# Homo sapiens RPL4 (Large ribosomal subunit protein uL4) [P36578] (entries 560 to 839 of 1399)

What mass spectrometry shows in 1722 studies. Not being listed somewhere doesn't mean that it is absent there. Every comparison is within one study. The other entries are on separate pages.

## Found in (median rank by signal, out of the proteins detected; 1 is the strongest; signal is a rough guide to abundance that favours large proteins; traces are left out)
pancreatic tumor epithelium; #180 of 3200 (1 study)
iPSC-derived cardiomyocytes; #210 of 4600 (8 studies, middle half 91 to 230)
testicular peritubular cells; #160 of 2600 (2 studies, 120 to 200)
OMM2.5 cells; #180 of 3400 (1 study)
nasal epithelium ALI culture; #210 of 4300 (1 study)
synovial membrane; #270 of 7000 (1 study)
lymphoblastoid cells; #190 of 3600 (2 studies, 140 to 250)
craniopharyngioma; #190 of 3600 (1 study)
HGEK-16 gingival keratinocytes (Homo sapiens with Aggregatibacter aphrophilus); #190 of 3300 (1 study)
cytotrophoblast progenitor cells; #180 of 2900 (1 study)
HCCLM3 cells; #250 of 5800 (1 study)
articular chondrocytes; #210 of 4000 (2 studies, 190 to 230)
SNU-387 cells; #260 of 6300 (2 studies, 150 to 370)
vertebra bone marrow; #240 of 5400 (1 study)
thyroid gland; #210 of 4000 (3 studies, 200 to 240)
melanoma tumor; #170 of 2700 (1 study)
prostate tumor xenograft; #130 of 1500 (1 study)
glioblastoma tumor; #190 of 3100 (1 study)
786-O cells; #140 of 1600 (3 studies, 65 to 220)
skull bone marrow; #220 of 4300 (1 study)
jejunal enteroids; #280 of 6700 (1 study)
mature scar; #130 of 1400 (1 study)
UPMM2 cells; #180 of 3000 (1 study)
iPSC-derived macrophages; #230 of 4500 (4 studies, 140 to 290)
proximal tubular epithelial cells; #270 of 6400 (1 study)
HGEK-16 gingival keratinocytes (Homo sapiens with Aggregatibacter aphrophilus with Aggregatibacter actinomycetemcomitans); #200 of 3300 (1 study)
stem cell-derived cardiomyocyte aggregates; #210 of 4000 (1 study)
TEX cells; #280 of 6800 (1 study)
iPSC-derived myoblasts; #260 of 5700 (1 study)
BT12 cells; #170 of 2400 (1 study)
brain microvascular endothelial cells; #240 of 4900 (5 studies, 150 to 270)
meibomian gland carcinoma cells; #210 of 3800 (1 study)
amniotic fluid cells; #180 of 2700 (1 study)
intestinal organoid monolayers (Homo sapiens with microbial community); #280 of 6300 (1 study)
myospheres; #180 of 2500 (1 study)
bone marrow mesenchymal progenitor cells; #210 of 3500 (1 study)
SK-OV-3 cells; #210 of 3400 (6 studies, 88 to 880)
cardiac fibroblasts; #200 of 3200 (2 studies, 130 to 270)
iPSC-derived podocytes; #210 of 3400 (1 study)
kidney organoids; #220 of 3800 (2 studies, 170 to 270)
1411H cells; #170 of 2100 (1 study)
naive pluripotent stem cells; #240 of 4300 (1 study)
prostate tumor orthograft (Homo sapiens with Mus musculus); #200 of 3000 (1 study)
myotubes; #190 of 2500 (3 studies, 120 to 260)
HMC3 cells; #340 of 8100 (2 studies, 300 to 370)
bone marrow stromal cells; #200 of 2800 (2 studies, 110 to 290)
CD34+ bone marrow cells; #240 of 4100 (1 study)
cartilage chondrocytes; #210 of 3100 (1 study)
skeletal muscle myotubes; #220 of 3400 (2 studies, 210 to 230)
MSTO-211H spheroids; #72 of 360 (1 study)
cortical neurons; #180 of 2200 (1 study)
honeycomb cyst airway; #230 of 3500 (1 study)
cortical plate; #200 of 2600 (1 study)
naive B cells; #220 of 3300 (2 studies, 100 to 340)
cortical organoids; #270 of 4800 (5 studies, 100 to 460)
intrahepatic cholangiocarcinoma cell lines; #200 of 2700 (1 study)
intracellular in epithelial cells (Pseudomonas aeruginosa with Homo sapiens); #260 of 4200 (1 study)
bronchial epithelial cells (Homo sapiens with Severe acute respiratory syndrome coronavirus 2); #290 of 5400 (1 study)
placental villi (Homo sapiens with Zika virus); #220 of 3200 (1 study)
lung alveoli; #160 of 1700 (1 study)
SUIT-2.028 cells; #170 of 1700 (1 study)
cardiac organoids; #290 of 5200 (2 studies, 210 to 370)
esophagus; #210 of 2800 (6 studies, 120 to 360)
ventricular zone; #200 of 2600 (1 study)
B-ALL cells; #170 of 1800 (1 study)
bronchial epithelial cells (Homo sapiens with Severe acute respiratory syndrome-related coronavirus); #300 of 5400 (1 study)
lung; #230 of 3200 (10 studies, middle half 170 to 450)
HGEK-16 gingival keratinocytes (Homo sapiens with Aggregatibacter actinomycetemcomitans); #240 of 3300 (1 study)
SiHa cells; #160 of 1400 (1 study)
kidney tubules; #290 of 5000 (1 study)
pluripotent stem cell-derived neurons; #260 of 4100 (1 study)
iPSC-derived retinal pigment epithelium; #360 of 7600 (1 study)
3D bone model; #240 of 3300 (1 study)
NB1 cells; #380 of 8300 (2 studies, 91 to 680)
MDA-MB-436 cells; #170 of 1600 (1 study)
endometrial stromal cells; #150 of 1300 (1 study)
peripheral blood mononuclear cells; #320 of 5900 (5 studies, 290 to 700)
umbilical cord blood; #200 of 2200 (1 study)
breast lobules; #130 of 900 (1 study)
placental villi; #240 of 3200 (1 study)
fibroblasts (Homo sapiens with Murine respirovirus); #370 of 7300 (1 study)
pancreatic β-like cell spheroids; #210 of 2400 (1 study)
SW1463 cells; #410 of 8600 (1 study)
LM2 cells; #380 of 7400 (1 study)
exocrine pancreas parenchyma; #220 of 2500 (1 study)
bone marrow; #280 of 3800 (2 studies, 190 to 360)
stratum corneum; #260 of 3500 (1 study)
head and neck squamous cell carcinoma tumor; #440 of 9200 (1 study)
frontal lobe; #250 of 3000 (1 study)
epidermal keratinocytes; #250 of 2900 (3 studies, 210 to 270)
HPAF-II cells; #240 of 2700 (3 studies, 120 to 280)
glioblastoma; #270 of 3400 (8 studies, middle half 220 to 380)
WaGa cells (Homo sapiens with Merkel cell polyomavirus); #300 of 4200 (1 study)
terminal ileum; #180 of 1500 (1 study)
ileum; #280 of 3500 (1 study)
synovial fibroblasts; #220 of 2200 (3 studies, 160 to 410)
mature monocyte-derived dendritic cells; #290 of 3800 (1 study)
olfactory mucosa; #270 of 3300 (1 study)
LX-2 cells; #400 of 7300 (2 studies, 120 to 690)
neuroblastoma cells; #190 of 1600 (3 studies, 71 to 460)
intestinal epithelial cell monolayers; #360 of 5500 (1 study)
CD8+ T cell clones; #260 of 2800 (1 study)
iPSC-derived microglia; #330 of 4800 (4 studies, 200 to 400)
HCA2 fibroblasts; #210 of 2000 (1 study)
IMR-90 cells; #420 of 7500 (1 study)
ReN-derived astrocytes; #230 of 2300 (1 study)
cervical squamous cell carcinoma cells; #390 of 6300 (1 study)
iPSC-derived cardioids; #330 of 4600 (1 study)
NT2 cells; #380 of 6100 (2 studies, 94 to 670)
AML cells; #370 of 5800 (4 studies, 82 to 1300)
pancreatic ductal adenocarcinoma xenograft (Homo sapiens with Mus musculus); #260 of 2800 (1 study)
skull; #320 of 4200 (2 studies, 270 to 370)
tonsil; #300 of 3600 (2 studies, 190 to 400)
monocyte-derived macrophages; #310 of 3900 (10 studies, middle half 270 to 410)
menstrual blood-derived mesenchymal stem cells; #180 of 1300 (1 study)
HepaRG cells; #240 of 2200 (3 studies, 100 to 320)
epithelium overlying fibroblastic foci; #260 of 2500 (1 study)
mature monocyte-derived dendritic cells (Homo sapiens with human herpesvirus 2); #320 of 3800 (1 study)
brown adipocytes; #280 of 3100 (1 study)
RT-112 cells; #260 of 2600 (2 studies, 89 to 430)
hepatocytes; #310 of 3500 (7 studies, 220 to 380)
articular cartilage; #320 of 3800 (2 studies, 120 to 520)
pheochromocytoma cells; #310 of 3600 (1 study)
SGBS preadipocytes; #260 of 2600 (1 study)
ovary; #310 of 3600 (2 studies, 290 to 330)
SU-DIPGXIII cells; #280 of 2600 (1 study)
monocyte-derived dendritic cells; #250 of 2100 (1 study)
fibroblastic foci; #240 of 2000 (2 studies, 160 to 320)
monocytes; #290 of 2900 (4 studies, 150 to 360)
VM-Cub-1 cells; #270 of 2400 (1 study)
Huh7 cells (Homo sapiens with Zika virus); #240 of 1800 (1 study)
transplanted colon organoids; #380 of 4700 (1 study)
right atrium; #400 of 5200 (2 studies, 280 to 520)
endometrial organoids; #180 of 1100 (1 study)
kidney cortex; #320 of 3100 (3 studies, 17 to 550)
Huh7 cells (Homo sapiens with Dengue virus); #240 of 1800 (1 study)
glomerulus; #240 of 1800 (4 studies, 85 to 470)
lung airway cells; #220 of 1500 (1 study)
patient-derived glioblastoma cells; #360 of 4100 (1 study)
colon goblet cells; #470 of 6800 (1 study)
skin; #260 of 2000 (15 studies, middle half 200 to 330)
iPSC-derived neural stem cells; #220 of 1500 (1 study)
amnion; #260 of 2100 (1 study)
colorectal tumor; #370 of 4000 (5 studies, 150 to 740)
paraganglioma; #350 of 3500 (1 study)
Huh7 cells (Homo sapiens with SARS coronavirus); #480 of 6500 (1 study)
bile duct; #320 of 2800 (2 studies, 290 to 340)
mature monocyte-derived dendritic cells (Homo sapiens with human herpesvirus 1); #370 of 3800 (1 study)
inner foreskin; #150 of 580 (1 study)
hippocampal graft (Homo sapiens with Mus musculus); #530 of 7600 (1 study)
liver; #420 of 4700 (21 studies, middle half 330 to 480)
monocyte-derived mature dendritic cells; #380 of 3900 (1 study)
perirhinal cortex; #430 of 4900 (1 study)
IMR-32 cells; #340 of 3200 (1 study)
monocyte-derived mature dendritic cells (Homo sapiens with Human alphaherpesvirus 2); #380 of 3900 (1 study)
chronic lymphocytic leukemia cells; #390 of 4000 (2 studies, 160 to 620)
BJ fibroblasts; #310 of 2500 (1 study)
iris; #330 of 2800 (1 study)
Huh7 cells (Homo sapiens with Poliovirus); #260 of 1800 (1 study)
HFF cells infected with parasites (Toxoplasma gondii with Homo sapiens); #400 of 4000 (1 study)
trigeminal ganglion; #300 of 2300 (1 study)
CA1 region of hippocampus; #460 of 5300 (1 study)
jejunal enterocytes; #500 of 6200 (1 study)
differentiated neurons; #360 of 3200 (1 study)
hepatic progenitor cells; #370 of 3400 (1 study)
jejunal mucosa; #510 of 6400 (1 study)
pancreatic duct-like organoids; #460 of 5200 (2 studies, 170 to 750)
small airway; #330 of 2600 (1 study)
liver spheroids; #390 of 3700 (2 studies, 280 to 500)
primary hepatocytes; #450 of 4900 (3 studies, 370 to 460)
stem cell-derived islets; #440 of 4700 (1 study)
arterial media; #170 of 670 (1 study)
thoracic aorta; #540 of 6800 (1 study)
451Lu cells; #410 of 4000 (1 study)
premotor cortex; #400 of 3700 (1 study)
iPSC-derived neural stem cells (Homo sapiens with Zika virus); #250 of 1500 (1 study)
SW1710 cells; #330 of 2500 (1 study)
B cells; #360 of 2900 (3 studies, 300 to 2000)
decidua; #290 of 1900 (1 study)
tubulointerstitium; #240 of 1300 (1 study)
duodenum; #240 of 1300 (2 studies, 180 to 310)
alveolar type 2 epithelial cells; #340 of 2600 (1 study)
pancreatic tumor; #490 of 5100 (4 studies, 180 to 860)
outer foreskin; #170 of 600 (1 study)
iPSC-derived cortical neurons; #510 of 5500 (2 studies, 170 to 850)
WM989-A6-G3 cells; #120 of 280 (1 study)
pancreatic cancer cell lines; #410 of 3500 (1 study)
carotid atherosclerotic plaque; #380 of 3000 (2 studies, 270 to 500)
sonicate fluid; #370 of 2700 (1 study)
lymph node; #320 of 2000 (1 study)
CD4+ CAR-T cells; #500 of 5100 (1 study)
macrophages; #430 of 3600 (2 studies, 370 to 480)
CHME3 cells; #440 of 3800 (1 study)
monocyte-derived mature dendritic cells (Homo sapiens with Human alphaherpesvirus 1); #440 of 3900 (1 study)
hepatocyte spheroids; #400 of 3200 (3 studies, 250 to 480)
chorionic villi; #240 of 1100 (2 studies, 150 to 330)
pancreatic tumor stroma; #310 of 1900 (1 study)
BeWo b30 cells; #450 of 4000 (1 study)
colon mucosa; #440 of 3700 (4 studies, 370 to 630)
iPSC-derived neural stem cells (Homo sapiens with Dengue virus); #280 of 1500 (1 study)
teratoma; #420 of 3400 (1 study)
kidney tubulointerstitium; #610 of 6800 (1 study)
endometrium; #470 of 4000 (1 study)
tumor-associated macrophages; #510 of 4700 (2 studies, 320 to 700)
low-grade serous ovarian cancer cells; #440 of 3400 (1 study)
lung fibroblasts on scaffold; #150 of 390 (1 study)
HBLAK cells; #370 of 2400 (1 study)
retinal pigment epithelium; #640 of 7100 (1 study)
3D intestinal model; #250 of 1100 (1 study)
intestine; #370 of 2400 (2 studies, 100 to 640)
left atrium; #570 of 5300 (1 study)
gingiva; #300 of 1400 (1 study)
pleura; #580 of 5500 (1 study)
urinary bladder; #440 of 3100 (2 studies, 390 to 480)
breast; #380 of 2300 (6 studies, 100 to 490)
kidney stone; #160 of 400 (1 study)
testis; #510 of 3900 (2 studies, 350 to 680)
anterior lens capsule; #610 of 5500 (1 study)
circulating osteoprogenitor cells; #440 of 2900 (1 study)
germinal vesicle oocytes; #640 of 6000 (1 study)
meningioma; #340 of 1600 (2 studies, 250 to 430)
iPSC-derived skeletal muscle cells; #290 of 1200 (1 study)
mammary gland; #260 of 950 (1 study)
myocardium; #460 of 2800 (1 study)
sensorimotor cortex; #490 of 3200 (1 study)
adipocytes; #530 of 3700 (2 studies, 240 to 810)
adipose tissue mast cells; #480 of 3000 (1 study)
subcutaneous adipose tissue; #560 of 3900 (3 studies, 420 to 1200)
3D intestinal model (Homo sapiens with Entamoeba histolytica); #320 of 1200 (1 study)
LN-229 cells; #400 of 2000 (2 studies, 95 to 700)
adrenal medulla; #440 of 2400 (1 study)
middle temporal gyrus; #510 of 3200 (1 study)
cerebral cortex; #610 of 4600 (6 studies, 450 to 1300)
brainstem; #580 of 4000 (1 study)
vertebral bone; #170 of 360 (1 study)
glomeruli; #320 of 1200 (4 studies, 180 to 540)
brain; #620 of 4500 (4 studies, 150 to 1300)
left ventricle; #650 of 5000 (5 studies, 500 to 1800)
cerebellum; #580 of 3700 (4 studies, 300 to 1000)
nasal mucosa; #460 of 2400 (2 studies, 450 to 480)
hair shaft; #200 of 440 (1 study)
gingival crevicular fluid (Homo sapiens with microbial community); #470 of 2500 (1 study)
skin-derived mast cells; #610 of 4100 (1 study)
kidney; #500 of 2700 (10 studies, middle half 360 to 790)
blood neutrophils; #600 of 3800 (9 studies, middle half 540 to 880)
medulla-derived Silk-Ovarioids; #230 of 580 (1 study)
heart; #510 of 2800 (5 studies, 290 to 820)
medulloblastoma; #860 of 7700 (2 studies, 130 to 1600)
prostate; #500 of 2500 (5 studies, 380 to 1100)
skin mast cells; #540 of 2900 (1 study)
interventricular septum; #730 of 5400 (1 study)
uterosacral ligament; #290 of 870 (1 study)
neural retina; #280 of 810 (1 study)
anus; #510 of 2600 (1 study)
prefrontal cortex; #730 of 5000 (2 studies, 570 to 900)
alveoli; #390 of 1400 (1 study)
retina; #670 of 4100 (2 studies, 640 to 710)
coronary artery; #320 of 880 (1 study)
heart left ventricle; #590 of 3100 (5 studies, 380 to 760)
visceral adipose tissue; #530 of 2400 (2 studies, 360 to 700)
iPSC-derived midbrain dopaminergic neurons; #900 of 6800 (2 studies, 340 to 1500)
aortic valve; #680 of 3800 (1 study)
high-grade glioma; #650 of 3500 (2 studies, 500 to 800)
skeletal muscle interstitial fluid; #220 of 380 (1 study)
thyroid; #490 of 1900 (3 studies, 350 to 670)
midbrain organoids; #740 of 4400 (2 studies, 400 to 1100)
temporal cortex; #790 of 4800 (2 studies, 700 to 870)
thrombus; #550 of 2300 (1 study)
infrarenal aorta; #560 of 2300 (1 study)
metastatic tumor; #530 of 2100 (1 study)
meninges; #620 of 2800 (2 studies, 490 to 750)
right atrial appendage; #760 of 3900 (1 study)
femoral artery; #740 of 3600 (1 study)
pancreatic stroma; #550 of 2000 (1 study)
uterine fluid; #610 of 2400 (1 study)
white matter; #740 of 3600 (3 studies, 340 to 1100)
oocytes; #540 of 1900 (1 study)
soleus muscle; #760 of 3600 (1 study)
medial ganglionic eminence; #350 of 760 (1 study)
EBC-1 cells; #900 of 5000 (2 studies, 420 to 1400)